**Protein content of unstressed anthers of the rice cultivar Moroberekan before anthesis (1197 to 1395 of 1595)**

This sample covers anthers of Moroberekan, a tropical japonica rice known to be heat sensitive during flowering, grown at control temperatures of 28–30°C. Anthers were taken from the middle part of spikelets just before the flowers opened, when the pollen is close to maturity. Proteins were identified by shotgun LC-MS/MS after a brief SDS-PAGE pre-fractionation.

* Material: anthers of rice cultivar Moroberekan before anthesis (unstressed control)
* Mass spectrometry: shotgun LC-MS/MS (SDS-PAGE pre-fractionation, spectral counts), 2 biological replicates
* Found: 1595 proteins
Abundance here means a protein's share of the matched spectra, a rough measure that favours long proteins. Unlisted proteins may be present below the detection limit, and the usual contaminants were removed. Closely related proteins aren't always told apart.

Probable cinnamyl alcohol dehydrogenase 5 (CAD5): 0.023%; KH domain-containing protein, putative, expressed (LOC_Os08g01930.1): 0.023%; Homogentisate 1,2-dioxygenase (HGO): 0.023%; uridine/cytidine kinase-like 1, putative, expressed (LOC_Os02g17320.3): 0.023%; eukaryotic translation initiation factor 2 subunit gamma, putative, expressed (LOC_Os12g07740): 0.023%; enoyl-CoA hydratase/isomerase family protein, putative, expressed (LOC_Os01g70090.1): 0.023%; sufB/sufD domain containing protein, putative, expressed (LOC_Os01g03650.1): 0.023%; Small ribosomal subunit protein uS10 (RPS20): 0.023%; Adenylate kinase 4 (ADK-B): 0.023%; Proteasome subunit alpha type-7-B (PAD1): 0.023%; ATP synthase protein MI25, putative, expressed (LOC_Os12g14930): 0.023%; UMP-CMP kinase 4 (Os02g0778400): 0.023%; UMP-CMP kinase 3 (URA6): 0.023%; Probable V-type proton ATPase subunit d (Os01g0587000): 0.023%; proteasome subunit, putative, expressed (LOC_Os03g11570): 0.023%; Coatomer subunit zeta-2 (COPZ2): 0.023%; 18.0 kDa class II heat shock protein (HSP18.0): 0.023%; haloacid dehalogenase-like hydrolase domain-containing protein 3, putative, expressed (LOC_Os06g45440.1): 0.023%; phospholipase C, putative, expressed (LOC_Os04g59310.1): 0.023%; Ribose-phosphate pyrophosphokinase 3, chloroplastic (Os01g0723600): 0.023%; Succinate--CoA ligase [ADP-forming] subunit alpha, mitochondrial (Os07g0577700): 0.023%; regulator of ribonuclease, putative, expressed (LOC_Os02g52450.3): 0.023%; UDP-glucose glycoprotein glucosyltransferase 1 precursor, putative, expressed (LOC_Os02g44510.1): 0.023%; semialdehyde dehydrogenase, NAD binding domain containing protein, putative, expressed (LOC_Os03g55280): 0.023%; asparate aminotransferase, putative, expressed (LOC_Os09g28050.2): 0.023%; tRNA synthetases class II domain containing protein, expressed (LOC_Os02g41470.1): 0.023%.
translation initiation factor SUI1, putative, expressed (LOC_Os01g09890.1): 0.023%; UDP-D-apiose/UDP-D-xylose synthase (Os01g0969100): 0.023%; ribosomal protein L24, putative, expressed (LOC_Os01g04730.1): 0.023%; FGGY family of carbohydrate kinases, putative, expressed (LOC_Os04g55410.1): 0.023%; hydroxymethylglutaryl-CoA synthase, putative, expressed (LOC_Os08g43170.1): 0.023%; fasciclin-like arabinogalactan protein 8 precursor, putative, expressed (LOC_Os08g23180.1): 0.023%; alpha-galactosidase precursor, putative, expressed (LOC_Os07g48160.1): 0.023%; OsPOP16 - Putative Prolyl Oligopeptidase homologue, expressed (LOC_Os07g41730.1): 0.023%; DNA-binding protein-related, putative, expressed (LOC_Os05g01050.2): 0.023%; 5-nucleotidase domain-containing protein, putative, expressed (LOC_Os09g25640.2): 0.023%; eukaryotic translation initiation factor 5A, putative, expressed (LOC_Os07g40580.1): 0.023%; ubiquitin carboxyl-terminal hydrolase, family 1, putative, expressed (LOC_Os04g46190.1): 0.023%; Serine decarboxylase 1 (SDC1): 0.023%; zeta-carotene desaturase, chloroplast/chromoplast precursor, putative, expressed (LOC_Os07g10490.1): 0.023%; Ubiquitin family domain containing protein, expressed (LOC_Os02g10510.1): 0.023%; mitochondrial glycoprotein, putative, expressed (LOC_Os01g56460.1): 0.023%; Mitochondrial outer membrane protein porin 2 (VDAC2): 0.023%; plastocyanin-like domain containing protein, putative, expressed (LOC_Os06g17730.1): 0.023%; expressed protein (LOC_Os05g19030.2): 0.023%; universal stress protein domain containing protein, putative, expressed (LOC_Os05g06500.1): 0.023%; expressed protein (LOC_Os11g32490): 0.023%; oxidoreductase, short chain dehydrogenase/reductase family protein, putative, expressed (LOC_Os03g63290): 0.023%; Splicing factor U2af large subunit B (U2AF65B): 0.023%; stem-specific protein TSJT1, putative, expressed (LOC_Os03g53270): 0.023%; Asparagine synthetase [glutamine-hydrolyzing] 2 (Os06g0265000): 0.023%; MEMO1, putative, expressed (LOC_Os08g20270.1): 0.023%.
Probable N-acetyl-gamma-glutamyl-phosphate reductase, chloroplastic (Os03g0617900): 0.023%; translocon-associated protein beta domain containing protein, expressed (LOC_Os01g01307.1): 0.023%; AAA family ATPase, putative, expressed (LOC_Os02g35630.1): 0.023%; Pyruvate dehydrogenase E1 component subunit beta-4, chloroplastic (Os03g0645100): 0.023%; OsPLIM2a - LIM domain protein, putative actin-binding protein and transcription factor, expressed (LOC_Os02g42820.1): 0.023%; photosystem II P680 chlorophyll A apoprotein, putative, expressed (LOC_Os09g04680.1): 0.023%; dual specificity protein phosphatase, putative, expressed (LOC_Os01g29469.1): 0.023%; nitrilase, putative, expressed (LOC_Os07g30170.1): 0.023%; SCD1, putative, expressed (LOC_Os01g39380.3): 0.023%; Cullin-1 (CUL1): 0.023%; aminotransferase domain containing protein, putative, expressed (LOC_Os03g24460): 0.023%; expressed protein (LOC_Os11g16320): 0.023%; serine/threonine protein phosphatase 5, putative, expressed (LOC_Os05g11550.2): 0.023%; Spermidine synthase 1 (SPDSYN1): 0.023%; UDP-glucoronosyl and UDP-glucosyl transferase, putative, expressed (LOC_Os02g11640.1): 0.023%; Sucrose transport protein SUT1 (SUT1): 0.023%; single-stranded DNA-binding protein, putative, expressed (LOC_Os05g43440.1): 0.023%; AP-1 complex subunit gamma-1, putative, expressed (LOC_Os02g56110.2): 0.023%; glutathione reductase, putative, expressed (LOC_Os03g06740): 0.023%; ubiquinone oxidoreductase, putative, expressed (LOC_Os01g52214.1): 0.023%; Probable 6-phosphogluconolactonase 3, chloroplastic (Os08g0547100): 0.023%; expressed protein (LOC_Os01g71540.5): 0.023%; HD domain containing protein 2, putative, expressed (LOC_Os01g45390.2): 0.023%; Pyruvate dehydrogenase E1 component subunit alpha-3, chloroplastic (Os04g0119400): 0.023%; Small ribosomal subunit protein uS9 (RPS16A): 0.023%; RNA-binding protein-like, putative, expressed (LOC_Os02g29480.1): 0.023%.
PPR repeat domain containing protein, putative, expressed (LOC_Os07g40800.1): 0.023%; transketolase, chloroplast precursor, putative, expressed (LOC_Os04g19740.1): 0.023%; ranBP1 domain containing protein, expressed (LOC_Os05g28290.1): 0.023%; pectinacetylesterase domain containing protein, expressed (LOC_Os04g51340.1): 0.023%; splicing factor 3 subunit 1, putative, expressed (LOC_Os02g14780.2): 0.023%; eukaryotic translation initiation factor 5B, putative, expressed (LOC_Os05g51500.1): 0.023%; 1,4-alpha-glucan-branching enzyme, chloroplastic/amyloplastic (SBE1): 0.023%; expressed protein (LOC_Os03g17270): 0.023%; Syntaxin-132 (SYP132): 0.023%; oxidoreductase, aldo/keto reductase family protein, putative, expressed (LOC_Os01g62870.1): 0.023%; S10/S20 domain containing ribosomal protein, putative, expressed (LOC_Os10g08930): 0.023%; Probable histone H2A.5 (Os01g0502700): 0.023%; NADH dehydrogenase 1 alpha subcomplex subunit 13, putative, expressed (LOC_Os03g09210): 0.023%; glutathione reductase, putative, expressed (LOC_Os10g28000): 0.023%; phosphoserine phosphatase, chloroplast precursor, putative, expressed (LOC_Os12g31820): 0.023%; RNA recognition motif containing protein, putative, expressed (LOC_Os10g33230): 0.023%; arsenical pump-driving ATPase, putative, expressed (LOC_Os09g34970.1): 0.023%; pathogenesis-related Bet v I family protein, putative, expressed (LOC_Os08g28670.1): 0.023%; Small ribosomal subunit protein eS10y (RPS10-2): 0.023%; GDP-mannose 3,5-epimerase 1 (GME-1): 0.023%; Diaminopimelate epimerase, chloroplastic (DAPF): 0.023%; adapitin protein, putative, expressed (LOC_Os03g23950): 0.023%; MSP domain containing protein, putative, expressed (LOC_Os02g43594.3): 0.023%; mitochondrial glycoprotein, putative, expressed (LOC_Os06g22070.1): 0.023%; chlorophyll A-B binding protein, putative, expressed (LOC_Os04g38410.1): 0.023%; stress responsive A/B Barrel domain containing protein, expressed (LOC_Os07g41810.3): 0.023%.
inositol-1-monophosphatase, putative, expressed (LOC_Os07g09330.1): 0.023%; versicolorin reductase, putative, expressed (LOC_Os07g37420.1): 0.023%; ubiquitin carboxyl-terminal hydrolase, putative, expressed (LOC_Os01g56490.1): 0.023%; D-alanine--D-alanine ligase family, putative, expressed (LOC_Os07g49110.1): 0.023%; VIP1 protein, putative, expressed (LOC_Os05g47470.2): 0.023%; triosephosphate isomerase, chloroplast precursor, putative, expressed (LOC_Os09g36450.1): 0.023%; GHMP kinases ATP-binding protein, putative, expressed (LOC_Os02g04840.1): 0.023%; AAA-type ATPase family protein, putative, expressed (LOC_Os02g46990.1): 0.023%; expressed protein (LOC_Os02g01450.1): 0.023%; FG-GAP repeat-containing protein, putative, expressed (LOC_Os02g01070.1): 0.023%; sufB/sufD domain containing protein, putative, expressed (LOC_Os01g61400.1): 0.023%; galactose-1-phosphate uridyl transferase, putative, expressed (LOC_Os07g07550.1): 0.023%; Succinate dehydrogenase subunit 5, mitochondrial (SDH5): 0.023%; serine hydroxymethyltransferase, mitochondrial precursor, putative, expressed (LOC_Os11g26860): 0.023%; nitrilase, putative, expressed (LOC_Os03g07910): 0.023%; N-carbamoylputrescine amidase (CPA): 0.023%; Ferrochelatase-2, chloroplastic (Os05g0361200): 0.023%; proline synthetase co-transcribed bacterial homolog protein, putative, expressed (LOC_Os05g05740.1): 0.023%; prefoldin, putative, expressed (LOC_Os02g21650.1): 0.023%; chaperonin, putative, expressed (LOC_Os06g09679.3): 0.023%; DnaK family protein, putative, expressed (LOC_Os05g08840.1): 0.023%; ACT domain containing protein, expressed (LOC_Os12g05650): 0.023%; acyl-coenzyme A dehydrogenase, mitochondrial precursor, putative, expressed (LOC_Os05g07090.3): 0.023%; OsSCP8 - Putative Serine Carboxypeptidase homologue, expressed (LOC_Os02g42310.4): 0.023%; choline/ethanolamine kinase, putative, expressed (LOC_Os09g26700.1): 0.023%; glycosyl hydrolase family 10 protein, putative, expressed (LOC_Os01g04290.1): 0.023%.
dihydropyrimidinase, putative, expressed (LOC_Os01g59340.2): 0.023%; transportin-2, putative, expressed (LOC_Os04g59494.4): 0.023%; Anthranilate synthase beta subunit 1, chloroplastic (ASB1): 0.023%; Protein TPR1 (TPR1): 0.023%; aminotransferase, classes I and II, domain containing protein, expressed (LOC_Os02g47940.1): 0.023%; beta-hexosaminidase precursor, putative, expressed (LOC_Os01g66700.1): 0.023%; amino acid kinase, putative, expressed (LOC_Os04g46460.2): 0.023%; Serine/threonine protein kinase OSK1 (OSK1): 0.023%; ribosomal protein L13, putative, expressed (LOC_Os03g54890): 0.023%; expressed protein (LOC_Os02g55010.1): 0.023%; ribosomal protein L3, putative, expressed (LOC_Os11g06750): 0.023%; Probable monogalactosyldiacylglycerol synthase 1, chloroplastic (MGD1): 0.023%; pollen allergen, putative, expressed (LOC_Os04g25190.1): 0.023%; 1,4-alpha-glucan-branching enzyme 2, chloroplast precursor, putative, expressed (LOC_Os04g33460.1): 0.023%; endonuclease/exonuclease/phosphatase family domain containing protein, expressed (LOC_Os09g32440.1): 0.023%; expressed protein (LOC_Os03g51210): 0.023%; MA3 domain containing protein, expressed (LOC_Os03g12180): 0.023%; pyrophosphate--fructose 6-phosphate 1-phosphotransferase subunit alpha, putative, expressed (LOC_Os02g48360.2): 0.023%; Heat shock 70 kDa protein BIP2 (BIP2): 0.023%; dihydrolipoyl dehydrogenase, putative, expressed (LOC_Os05g06460.1): 0.023%; Cyclin-dependent kinase F-1 (CDKF-1): 0.023%; Acetolactate synthase 1, chloroplastic (ALS1): 0.023%; vesicle tethering family protein, putative, expressed (LOC_Os12g35360): 0.023%; nucleic acid binding protein, putative, expressed (LOC_Os03g52490): 0.023%; nuclear transport factor 2, putative, expressed (LOC_Os04g30430.1): 0.023%; MA3 domain containing protein, expressed (LOC_Os04g40660.3): 0.023%.
hydrolase, alpha/beta fold family domain containing protein, expressed (LOC_Os06g06820.1): 0.023%; insulin-degrading enzyme, putative, expressed (LOC_Os07g38270.1): 0.023%; histidine acid phosphatase, putative, expressed (LOC_Os03g60370): 0.023%; monocopper oxidase, putative, expressed (LOC_Os04g47400.1): 0.023%; signal recognition particle 72 kDa protein, putative, expressed (LOC_Os01g66560.1): 0.023%; Coatomer subunit delta-3 (Os01g0833700): 0.023%; guanine nucleotide exchange family protein, putative, expressed (LOC_Os03g14260): 0.023%; golgi transport complex protein-related, putative, expressed (LOC_Os05g31490.1): 0.023%; Regulator of chromosome condensation domain containing protein, expressed (LOC_Os04g35570.2): 0.023%; glycerophosphoryl diester phosphodiesterase family protein, putative, expressed (LOC_Os08g39350.1): 0.023%; UDP-glucoronosyl/UDP-glucosyl transferase, putative, expressed (LOC_Os04g12980.1): 0.023%; protein of unknown function domain containing protein, expressed (LOC_Os02g10810.1): 0.023%; riboflavin synthase alpha chain, putative, expressed (LOC_Os12g35580): 0.023%; HEAT repeat family protein, putative, expressed (LOC_Os11g04220): 0.023%; insulin-degrading enzyme, putative, expressed (LOC_Os03g21810): 0.023%; Probable nucleoredoxin 1-2 (Os03g0405900): 0.023%; COP9 signalosome complex subunit 6 (CSN6): 0.023%; Probable calcium-binding protein CML32 (CML32): 0.017%; harpin-induced protein 1 domain containing protein, expressed (LOC_Os09g09460.1): 0.017%; 5-nucleotidase surE, putative, expressed (LOC_Os07g10460.1): 0.017%; Anamorsin homolog 2 (Os04g0682050): 0.017%; flavonol synthase/flavanone 3-hydroxylase, putative, expressed (LOC_Os02g52840.1): 0.017%; eukaryotic translation initiation factor 5A, putative, expressed (LOC_Os12g32240): 0.017%; Small ribosomal subunit protein uS15z (Os08g0117200): 0.017%; bifunctional protein folD, putative, expressed (LOC_Os02g02850.1): 0.017%; DNA binding protein, putative, expressed (LOC_Os04g20420.1): 0.017%.
expressed protein (LOC_Os02g04260.1): 0.017%; Large ribosomal subunit protein P3 (Os06g0701400): 0.017%; Acyl transferase 9 (AT9): 0.017%; 60S ribosomal protein L31, putative, expressed (LOC_Os02g48660.1): 0.017%; stress-related protein, putative, expressed (LOC_Os07g47510.1): 0.017%; Probable L-ascorbate peroxidase 7, chloroplastic (APX7): 0.017%; chaperone protein dnaJ, putative, expressed (LOC_Os03g44620): 0.017%; peptidyl-prolyl cis-trans isomerase, FKBP-type, putative, expressed (LOC_Os01g68710.3): 0.017%; expressed protein (LOC_Os02g05870.1): 0.017%; - STE kinases include homologs to sterile 7, sterile 11 and sterile 20 from yeast, expressed (LOC_Os02g54600.1): 0.017%; Zinc-finger homeodomain protein 5 (ZHD5): 0.017%; Succinate dehydrogenase subunit 6, mitochondrial (SDH6): 0.017%; expressed protein (LOC_Os03g19400): 0.017%; Probable uridine nucleosidase 1 (URH1): 0.017%; pectinesterase inhibitor domain containing protein, expressed (LOC_Os08g04650.1): 0.017%; NAD dependent epimerase/dehydratase family protein, putative, expressed (LOC_Os01g34480.1): 0.017%; tetratricopeptide repeat domain containing protein, expressed (LOC_Os01g43030.2): 0.017%.